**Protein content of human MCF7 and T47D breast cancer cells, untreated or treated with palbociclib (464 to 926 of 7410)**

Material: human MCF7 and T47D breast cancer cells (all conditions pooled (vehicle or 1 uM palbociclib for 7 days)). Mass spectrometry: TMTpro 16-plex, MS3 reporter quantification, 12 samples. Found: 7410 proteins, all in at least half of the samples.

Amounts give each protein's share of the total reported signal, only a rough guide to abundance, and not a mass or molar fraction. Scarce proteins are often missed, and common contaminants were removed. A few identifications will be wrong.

| Rank | Gene | Amount (ppm) |
| --- | --- | --- |
| 464 | RALY | 430 |
| 465 | SEPTIN7 | 430 |
| 466 | NDUFS1 | 430 |
| 467 | RBM28 | 430 |
| 468 | BPTF | 430 |
| 469 | SRP54 | 430 |
| 470 | ATP6V1C1 | 430 |
| 471 | PAK2 | 430 |
| 472 | PGM2 | 430 |
| 473 | THRAP3 | 430 |
| 474 | RPL23A | 430 |
| 475 | PPIF | 430 |
| 476 | BZW2 | 430 |
| 477 | AK2 | 430 |
| 478 | CUL3 | 430 |
| 479 | PCNA | 430 |
| 480 | CUL1 | 420 |
| 481 | CGN | 420 |
| 482 | AP2A1 | 420 |
| 483 | PYGL | 420 |
| 484 | DNAJA2 | 420 |
| 485 | FAM83B | 420 |
| 486 | GGCT | 420 |
| 487 | DDX23 | 420 |
| 488 | EEF1A2 | 420 |
| 489 | INPP4B | 420 |
| 490 | EEF1D | 420 |
| 491 | HNRNPR | 420 |
| 492 | HNRNPUL1 | 420 |
| 493 | TPD52L2 | 420 |
| 494 | VAPB | 420 |
| 495 | PSMD3 | 420 |
| 496 | TGOLN2 | 420 |
| 497 | ANXA3 | 420 |
| 498 | SDHA | 420 |
| 499 | TRIM25 | 420 |
| 500 | NMD3 | 420 |
| 501 | SCRIB | 420 |
| 502 | CD2AP | 420 |
| 503 | S100A13 | 420 |
| 504 | PCK2 | 410 |
| 505 | KLC1 | 410 |
| 506 | SLC25A3 | 410 |
| 507 | HNRNPA3 | 410 |
| 508 | ATP6V1A | 410 |
| 509 | DDX27 | 410 |
| 510 | RSL1D1 | 410 |
| 511 | RPL23 | 410 |
| 512 | EIF2A | 410 |
| 513 | VDAC2 | 410 |
| 514 | PFKL | 410 |
| 515 | TAGLN2 | 410 |
| 516 | EIF2S3 | 410 |
| 517 | ATP5PD | 410 |
| 518 | MYBBP1A | 410 |
| 519 | PRMT1 | 410 |
| 520 | HMGN1 | 410 |
| 521 | SPAG9 | 400 |
| 522 | BCLAF1 | 400 |
| 523 | DYNC1LI1 | 400 |
| 524 | DSTN | 400 |
| 525 | ATP5F1C | 400 |
| 526 | SAE1 | 400 |
| 527 | PHB1 | 400 |
| 528 | EPS8L2 | 400 |
| 529 | ALDH4A1 | 400 |
| 530 | EHD1 | 400 |
| 531 | CAPRIN1 | 400 |
| 532 | SYTL2 | 400 |
| 533 | PSMD6 | 400 |
| 534 | ITPRID2 | 400 |
| 535 | RCC2 | 400 |
| 536 | ABAT | 400 |
| 537 | PNN | 400 |
| 538 | UQCRC2 | 400 |
| 539 | PSMC3 | 390 |
| 540 | ILF2 | 390 |
| 541 | PTPN11 | 390 |
| 542 | RPL17 | 390 |
| 543 | CLIC1 | 390 |
| 544 | IPO5 | 390 |
| 545 | CDC5L | 390 |
| 546 | RABGAP1 | 390 |
| 547 | PRKAA1 | 390 |
| 548 | EIF5 | 390 |
| 549 | FAM50A | 390 |
| 550 | ETFA | 390 |
| 551 | ADH5 | 390 |
| 552 | SLTM | 390 |
| 553 | HIP1 | 390 |
| 554 | SLC3A2 | 390 |
| 555 | IMPDH2 | 390 |
| 556 | EIF3I | 390 |
| 557 | PSMC1 | 390 |
| 558 | ABCF2 | 390 |
| 559 | NUP133 | 390 |
| 560 | LLGL2 | 390 |
| 561 | SART1 | 390 |
| 562 | ADNP | 390 |
| 563 | NIT2 | 380 |
| 564 | NUP107 | 380 |
| 565 | RPSA | 380 |
| 566 | PREP | 380 |
| 567 | OAS3 | 380 |
| 568 | OSBP | 380 |
| 569 | PRPF3 | 380 |
| 570 | USP5 | 380 |
| 571 | PRPF40A | 380 |
| 572 | ASCC3 | 380 |
| 573 | PLAA | 380 |
| 574 | SLC1A5 | 380 |
| 575 | RPS8 | 380 |
| 576 | SUGT1 | 380 |
| 577 | INF2 | 380 |
| 578 | HARS1 | 380 |
| 579 | GCC2 | 380 |
| 580 | GBF1 | 380 |
| 581 | PMPCA | 380 |
| 582 | ACTC1 | 380 |
| 583 | GAK | 380 |
| 584 | DHX29 | 380 |
| 585 | LETM1 | 380 |
| 586 | MYO5C | 380 |
| 587 | SART3 | 380 |
| 588 | S100A11 | 380 |
| 589 | PAPSS1 | 380 |
| 590 | APEH | 370 |
| 591 | DNAJC13 | 370 |
| 592 | NUP214 | 370 |
| 593 | DNM1L | 370 |
| 594 | TPP2 | 370 |
| 595 | CA2 | 370 |
| 596 | GDI1 | 370 |
| 597 | RNMT | 370 |
| 598 | PMM2 | 370 |
| 599 | TSG101 | 370 |
| 600 | SUCLA2 | 370 |
| 601 | PRDX5 | 370 |
| 602 | RAB7A | 370 |
| 603 | LIMA1 | 370 |
| 604 | ARHGAP35 | 370 |
| 605 | LGALS3 | 370 |
| 606 | TSFM | 370 |
| 607 | ACAD9 | 370 |
| 608 | CLUH | 370 |
| 609 | PUF60 | 370 |
| 610 | UACA | 370 |
| 611 | RBM12 | 370 |
| 612 | LMAN2 | 370 |
| 613 | DKC1 | 370 |
| 614 | RPS6 | 360 |
| 615 | SH3GL1 | 360 |
| 616 | DDX6 | 360 |
| 617 | SHMT2 | 360 |
| 618 | GFPT1 | 360 |
| 619 | BASP1 | 360 |
| 620 | PPA1 | 360 |
| 621 | FTSJ3 | 360 |
| 622 | NCBP1 | 360 |
| 623 | FH | 360 |
| 624 | RUVBL1 | 360 |
| 625 | ZNF638 | 360 |
| 626 | LPCAT1 | 360 |
| 627 | SRP68 | 360 |
| 628 | SNRNP70 | 360 |
| 629 | DNMT1 | 360 |
| 630 | DNPEP | 360 |
| 631 | NRDC | 360 |
| 632 | SEC23A | 360 |
| 633 | ATP13A1 | 360 |
| 634 | PSME2 | 360 |
| 635 | ESYT1 | 360 |
| 636 | SLC25A13 | 360 |
| 637 | SMU1 | 360 |
| 638 | PPP6R3 | 360 |
| 639 | NUDCD1 | 360 |
| 640 | RPLP0 | 360 |
| 641 | FBL | 360 |
| 642 | PSMD9 | 350 |
| 643 | RPL35A | 350 |
| 644 | USP15 | 350 |
| 645 | CCDC93 | 350 |
| 646 | JPT2 | 350 |
| 647 | PSMD12 | 350 |
| 648 | ACAT1 | 350 |
| 649 | CUL4B | 350 |
| 650 | PSMC4 | 350 |
| 651 | GTPBP4 | 350 |
| 652 | XPO5 | 350 |
| 653 | PFDN6 | 350 |
| 654 | AP2M1 | 350 |
| 655 | SEC23IP | 350 |
| 656 | COG1 | 350 |
| 657 | CLINT1 | 350 |
| 658 | NOP58 | 350 |
| 659 | AIMP1 | 350 |
| 660 | ATL3 | 350 |
| 661 | CSRP1 | 350 |
| 662 | RPL34 | 350 |
| 663 | RANBP1 | 350 |
| 664 | LONP1 | 350 |
| 665 | RNF213 | 350 |
| 666 | RPS16 | 350 |
| 667 | COX4I1 | 350 |
| 668 | SEC13 | 350 |
| 669 | OS9 | 350 |
| 670 | AP3D1 | 350 |
| 671 | RRM1 | 350 |
| 672 | GLOD4 | 350 |
| 673 | MTA2 | 350 |
| 674 | STUB1 | 350 |
| 675 | SRSF3 | 350 |
| 676 | TKFC | 350 |
| 677 | PSMD4 | 350 |
| 678 | PAPSS2 | 340 |
| 679 | CDC37 | 340 |
| 680 | OGA | 340 |
| 681 | MSH6 | 340 |
| 682 | VASP | 340 |
| 683 | RPL24 | 340 |
| 684 | S100A10 | 340 |
| 685 | STT3A | 340 |
| 686 | STRAP | 340 |
| 687 | TBL2 | 340 |
| 688 | DDX42 | 340 |
| 689 | ALDH9A1 | 340 |
| 690 | OCIAD2 | 340 |
| 691 | PSMA6 | 340 |
| 692 | NPLOC4 | 340 |
| 693 | PNPT1 | 340 |
| 694 | CALU | 340 |
| 695 | WARS1 | 340 |
| 696 | TRMT10C | 340 |
| 697 | DDX18 | 340 |
| 698 | LGALS1 | 340 |
| 699 | CUL5 | 340 |
| 700 | DIP2B | 340 |
| 701 | EIF2S1 | 340 |
| 702 | EIF2S2 | 340 |
| 703 | CACYBP | 330 |
| 704 | ITGB4 | 330 |
| 705 | SYAP1 | 330 |
| 706 | USP10 | 330 |
| 707 | BAG6 | 330 |
| 708 | CDK5RAP3 | 330 |
| 709 | CLTB | 330 |
| 710 | PSMA7 | 330 |
| 711 | SARS1 | 330 |
| 712 | TOR1AIP1 | 330 |
| 713 | RAB14 | 330 |
| 714 | FBP1 | 330 |
| 715 | PTPN6 | 330 |
| 716 | NQO1 | 330 |
| 717 | PSIP1 | 330 |
| 718 | RAD23B | 330 |
| 719 | HSPE1 | 330 |
| 720 | AP1B1 | 330 |
| 721 | GALNT7 | 330 |
| 722 | RPS12 | 330 |
| 723 | ZNF217 | 330 |
| 724 | NAP1L4 | 330 |
| 725 | GOT2 | 330 |
| 726 | PTMA | 330 |
| 727 | ERMP1 | 330 |
| 728 | CPT2 | 330 |
| 729 | TNPO3 | 330 |
| 730 | TPT1 | 330 |
| 731 | CPT1A | 330 |
| 732 | THOC2 | 330 |
| 733 | AP2B1 | 330 |
| 734 | KDM1A | 330 |
| 735 | ARHGAP1 | 330 |
| 736 | MCM7 | 330 |
| 737 | MAT2A | 330 |
| 738 | FUBP1 | 330 |
| 739 | PCBP1 | 330 |
| 740 | EIF3D | 320 |
| 741 | RPA1 | 320 |
| 742 | HOOK1 | 320 |
| 743 | HEXB | 320 |
| 744 | GSTM3 | 320 |
| 745 | ALDH6A1 | 320 |
| 746 | RECQL | 320 |
| 747 | AHSA1 | 320 |
| 748 | GSS | 320 |
| 749 | SSRP1 | 320 |
| 750 | SUCLG2 | 320 |
| 751 | RPL19 | 320 |
| 752 | CHERP | 320 |
| 753 | NAPG | 320 |
| 754 | PKP3 | 320 |
| 755 | OAS2 | 320 |
| 756 | STAU1 | 320 |
| 757 | YWHAH | 320 |
| 758 | ACTR2 | 320 |
| 759 | NARS1 | 320 |
| 760 | RBM25 | 320 |
| 761 | H1-10 | 320 |
| 762 | MLEC | 320 |
| 763 | RPL8 | 320 |
| 764 | NME1 | 320 |
| 765 | CTPS2 | 320 |
| 766 | XPOT | 320 |
| 767 | VPS13C | 320 |
| 768 | PACS1 | 320 |
| 769 | RPS18 | 320 |
| 770 | CCDC47 | 320 |
| 771 | DCTN2 | 320 |
| 772 | G3BP1 | 320 |
| 773 | DCUN1D1 | 320 |
| 774 | ERP44 | 320 |
| 775 | PSMA3 | 320 |
| 776 | RAB2A | 320 |
| 777 | HSDL2 | 320 |
| 778 | NOP2 | 320 |
| 779 | PSMD5 | 320 |
| 780 | MRPS22 | 320 |
| 781 | EIF3H | 320 |
| 782 | TCF25 | 320 |
| 783 | ATRX | 320 |
| 784 | NSDHL | 320 |
| 785 | GRB2 | 310 |
| 786 | DDX24 | 310 |
| 787 | SFN | 310 |
| 788 | CMAS | 310 |
| 789 | TMF1 | 310 |
| 790 | PSMB2 | 310 |
| 791 | AGR2 | 310 |
| 792 | CAT | 310 |
| 793 | GOT1 | 310 |
| 794 | HMGCS1 | 310 |
| 795 | HADH | 310 |
| 796 | HP1BP3 | 310 |
| 797 | RAB3GAP1 | 310 |
| 798 | SFXN1 | 310 |
| 799 | HGS | 310 |
| 800 | TCERG1 | 310 |
| 801 | PIP4K2C | 310 |
| 802 | LMAN1 | 310 |
| 803 | KDM3B | 310 |
| 804 | CARS1 | 310 |
| 805 | SCARB2 | 310 |
| 806 | NOC2L | 310 |
| 807 | GSR | 310 |
| 808 | MON2 | 310 |
| 809 | PSMD14 | 310 |
| 810 | PLS1 | 310 |
| 811 | EIF2AK2 | 310 |
| 812 | DDX17 | 310 |
| 813 | RAP1GDS1 | 310 |
| 814 | TMEM43 | 310 |
| 815 | ATXN2 | 310 |
| 816 | ZFR | 310 |
| 817 | DIDO1 | 310 |
| 818 | FAM83H | 310 |
| 819 | DCTPP1 | 310 |
| 820 | ACTR3 | 310 |
| 821 | CHAMP1 | 310 |
| 822 | WASHC5 | 310 |
| 823 | TNPO1 | 300 |
| 824 | RNH1 | 300 |
| 825 | NUP153 | 300 |
| 826 | YBX1 | 300 |
| 827 | HNRNPAB | 300 |
| 828 | EIF2B1 | 300 |
| 829 | LRRC47 | 300 |
| 830 | EIF4A3 | 300 |
| 831 | SEC24C | 300 |
| 832 | PSMC6 | 300 |
| 833 | P4HA1 | 300 |
| 834 | PRKCD | 300 |
| 835 | NUP210 | 300 |
| 836 | TPM4 | 300 |
| 837 | TMOD3 | 300 |
| 838 | PPP1R7 | 300 |
| 839 | HMGB3 | 300 |
| 840 | ALDH5A1 | 300 |
| 841 | HMOX2 | 300 |
| 842 | POLR2B | 300 |
| 843 | FUBP3 | 300 |
| 844 | ATP2A3 | 300 |
| 845 | FKBP5 | 300 |
| 846 | ATP5PB | 300 |
| 847 | CDC42 | 300 |
| 848 | SGPL1 | 300 |
| 849 | LAD1 | 300 |
| 850 | RTF1 | 300 |
| 851 | SNX6 | 300 |
| 852 | TOP2A | 300 |
| 853 | AGK | 300 |
| 854 | HECTD1 | 300 |
| 855 | ASNS | 300 |
| 856 | HEBP2 | 300 |
| 857 | ME1 | 300 |
| 858 | RPS15A | 300 |
| 859 | PRPF19 | 300 |
| 860 | TRIP12 | 300 |
| 861 | SEC22B | 300 |
| 862 | API5 | 300 |
| 863 | FKBP3 | 300 |
| 864 | GPD2 | 300 |
| 865 | GOLM1 | 300 |
| 866 | RPS13 | 300 |
| 867 | MTHFD1L | 300 |
| 868 | NUP155 | 300 |
| 869 | GCLC | 300 |
| 870 | MYO18A | 300 |
| 871 | MAPRE1 | 300 |
| 872 | GTF3C1 | 300 |
| 873 | DNAJA1 | 300 |
| 874 | RPS7 | 300 |
| 875 | FAM3C | 300 |
| 876 | PAF1 | 300 |
| 877 | HNRNPD | 300 |
| 878 | RIGI | 300 |
| 879 | GRN | 300 |
| 880 | SLC12A2 | 300 |
| 881 | GPD1L | 290 |
| 882 | OTUB1 | 290 |
| 883 | SAMHD1 | 290 |
| 884 | NCAPD2 | 290 |
| 885 | PRPF31 | 290 |
| 886 | PFKM | 290 |
| 887 | MRE11 | 290 |
| 888 | CPD | 290 |
| 889 | SEC61A1 | 290 |
| 890 | ARHGEF1 | 290 |
| 891 | PRRC2A | 290 |
| 892 | EIF3G | 290 |
| 893 | SLK | 290 |
| 894 | YWHAB | 290 |
| 895 | GLRX3 | 290 |
| 896 | CBX5 | 290 |
| 897 | PHB2 | 290 |
| 898 | SYMPK | 290 |
| 899 | FEN1 | 290 |
| 900 | DLST | 290 |
| 901 | CEBPZ | 290 |
| 902 | PMPCB | 290 |
| 903 | HSPA4L | 290 |
| 904 | DST | 290 |
| 905 | IST1 | 290 |
| 906 | ASMTL | 290 |
| 907 | PTPN23 | 290 |
| 908 | PSMA5 | 290 |
| 909 | TXLNA | 290 |
| 910 | SIN3A | 290 |
| 911 | PTGES3 | 290 |
| 912 | PTCD3 | 290 |
| 913 | NSFL1C | 290 |
| 914 | ATAD2 | 290 |
| 915 | STOML2 | 290 |
| 916 | AKAP1 | 290 |
| 917 | LSG1 | 290 |
| 918 | BAIAP2 | 290 |
| 919 | HMGN2 | 290 |
| 920 | MYO1C | 290 |
| 921 | RNF40 | 290 |
| 922 | GOLGA5 | 290 |
| 923 | PHGDH | 290 |
| 924 | DEK | 280 |
| 925 | EIF1AX | 280 |
| 926 | HTT | 280 |